FHDC1 FH2 domain-containing protein 1, Homo sapiens

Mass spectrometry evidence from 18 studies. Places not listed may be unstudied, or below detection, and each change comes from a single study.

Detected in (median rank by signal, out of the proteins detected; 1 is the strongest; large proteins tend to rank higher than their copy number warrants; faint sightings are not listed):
- HEK293 cells; rank 5000 of 11000 (1 study)
- LPS141 cells; rank 5000 of 8200 (1 study)
- MDA-MB-231 cells; rank 5400 of 9400 (1 study)
- induced pluripotent stem cells; rank 5100 of 8000 (3 studies, 5000 to 5300)
- induced neurons; rank 5100 of 8000 (2 studies, 3800 to 6500)
- MD55A3 cells; rank 5300 of 7700 (1 study)
- SK-MEL-2 cells; rank 5600 of 8000 (1 study)
- embryonic stem cells; rank 6100 of 8900 (1 study)
- embryoid bodies; rank 6600 of 9500 (1 study)

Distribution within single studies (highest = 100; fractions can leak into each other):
- SUM185PE cells 100, HCC1599 cells 97, MDA-MB-468 cells 84, HCC2157 cells 75, down to BT-549 cells 45

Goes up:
- embryoid bodies differentiated from human HS980 embryonic stem cells vs human HS980 embryonic stem cells; embryoid body differentiation vs undifferentiated stem cells: 1.8-fold (n=3)
- human hiPSC-derived Ngn2-induced neurons vs human hiPSCs; Ngn2-induced neurons (18 days) vs hiPSCs: 5.2-fold (n=2)
- hSYN1::dTomato-positive cells FACS-sorted from telencephalic organoids grown from human H9 dual reporter stem cells; day 120 vs day 40 in hSYN1::dTomato+ neurons: 3.1-fold (n=3)

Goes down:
- embryoid bodies differentiated from human hi12 iPSCs vs human hi12 induced pluripotent stem cells; embryoid bodies vs iPSCs: 2.8-fold (n=3)
- embryoid bodies differentiated from human H9 embryonic stem cells vs human H9 embryonic stem cells; embryoid body differentiation vs undifferentiated stem cells: 1.7-fold (n=3)
- H9 human embryonic stem cells differentiating into induced neurons by NGN2 induction; day 1 vs day 0 of neuronal differentiation: 1.6-fold (n=2)
- H9 human embryonic stem cells differentiating into induced neurons by NGN2 induction; day 2 vs day 0 of neuronal differentiation: 2.4-fold (n=2)
- H9 human embryonic stem cells differentiating into induced neurons by NGN2 induction; day 4 vs day 0 of neuronal differentiation: 1.8-fold (n=2)
- H9 human embryonic stem cells differentiating into induced neurons by NGN2 induction; day 6 vs day 0 of neuronal differentiation: 1.3-fold (n=2)
- human H9 embryonic stem cell-derived induced neurons at day 20 of differentiation; ATG12 knockout vs wild type: 1.4-fold (n=4)
- human KOLF2.1J iPSCs differentiated into neurons in culture; day 7 of neuronal differentiation vs undifferentiated iPSCs: 1.7-fold (n=5)
- human KOLF2.1J iPSCs differentiated into neurons in culture; day 10 of neuronal differentiation vs undifferentiated iPSCs: 1.6-fold (n=5)
- human KOLF2.1J iPSCs differentiated into neurons in culture; day 14 of neuronal differentiation vs undifferentiated iPSCs: 1.8-fold (n=5)
- human SW1222 colorectal cancer cells; hypoxia vs normoxia, both at pH 7.4: 3.3-fold (n=3)

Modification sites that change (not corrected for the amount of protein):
- S1012 phosphorylation (Q9C0D6): human NCI-H358 lung cancer cells; MRTX1257 (24 h) vs DMSO: 1.5-fold lower (n=4)
- S500 phosphorylation (Q9C0D6): human DLD-1 cells; 10% serum (10 min) vs untreated: 11-fold lower (n=4)
- S500 phosphorylation (Q9C0D6): FACS-sorted erythroid cells from in vitro differentiation of human CD34+ hematopoietic stem and progenitor cells; orthochromatic stage vs polychromatophilic stage: 4.4-fold higher (n=4)
- S525 phosphorylation (Q9C0D6): human DLD-1 cells; 10% serum (10 min) vs untreated: 2.1-fold lower (n=4)
- S525 phosphorylation (Q9C0D6): human HaCaT cells; 10% serum (10 min) vs untreated: 2.4-fold lower (n=4)
- S660 phosphorylation (Q9C0D6): FACS-sorted erythroid cells from in vitro differentiation of human CD34+ hematopoietic stem and progenitor cells; orthochromatic stage vs polychromatophilic stage: 4.4-fold higher (n=4)
- S664 phosphorylation (Q9C0D6): FACS-sorted erythroid cells from in vitro differentiation of human CD34+ hematopoietic stem and progenitor cells; orthochromatic stage vs polychromatophilic stage: 4.2-fold higher (n=4)
- S664 phosphorylation (Q9C0D6): human RPE-1 retinal pigment epithelial cells; DYRK1A(WT)-SFB overexpression vs parental: 3.7-fold higher (n=4)
- S664 phosphorylation (Q9C0D6): human RPE-1 retinal pigment epithelial cells; kinase-dead DYRK1A(K188R)-SFB vs wild-type DYRK1A-SFB overexpression: 1.8-fold lower (n=4)
- S736 phosphorylation (Q9C0D6): FACS-sorted erythroid cells from in vitro differentiation of human CD34+ hematopoietic stem and progenitor cells; orthochromatic stage vs polychromatophilic stage: 4.5-fold higher (n=4)
- S871 phosphorylation (Q9C0D6): human pluripotent stem cells differentiating into cerebral organoids; 4 days vs 0 min of differentiation: 1.8-fold lower (n=4)
- S949 phosphorylation (Q9C0D6): human pluripotent stem cells differentiating into cerebral organoids; 8 days vs 0 min of differentiation: 1.5-fold higher (n=4)
- Y649 phosphorylation (Q9C0D6): washed blood platelets from healthy adult volunteers; CRP-XL (10 µg/ml, 5 min) vs resting: 1.3-fold lower (n=5)